TBCB Tubulin folding cofactor B in Canis lupus

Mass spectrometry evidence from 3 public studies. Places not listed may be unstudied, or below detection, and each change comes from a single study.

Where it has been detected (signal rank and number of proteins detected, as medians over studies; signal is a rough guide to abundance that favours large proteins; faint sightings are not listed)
• SI-6 cells (Canis lupus familiaris with Influenza A virus) [rank 890 of 1300 (1 study)]
• endothelial colony-forming cells [rank 2100 of 7200 (1 study)]
• MDCK cells (Canis lupus familiaris with Influenza A virus) [rank 940 of 1300 (1 study)]

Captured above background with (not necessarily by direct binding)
• streptavidin pull-downs of APEX2 proximity-labelled proteins from MDCK-II cells; Pals1-APEX2-EGFP with H2O2 (0 min) vs no-peroxide control: quantified only in Pals1 0 min (n=3)